# Schizosaccharomyces pombe Serine/threonine-protein kinase hal4 (hal4)

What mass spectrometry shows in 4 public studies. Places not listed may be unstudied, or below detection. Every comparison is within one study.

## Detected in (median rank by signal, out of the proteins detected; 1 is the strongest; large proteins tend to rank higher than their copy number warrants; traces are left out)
  cultured cells  #1400 of 2400 (3 studies, 1400 to 1600)

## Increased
  phosphate-free medium for 4 h vs before starvation [Schizosaccharomyces pombe whole-cell lysates]: 1.4×
  phosphate-free medium for 8 h vs before starvation [Schizosaccharomyces pombe whole-cell lysates]: 1.5×
  phosphate-free medium for 12 h vs before starvation [Schizosaccharomyces pombe whole-cell lysates]: 1.4×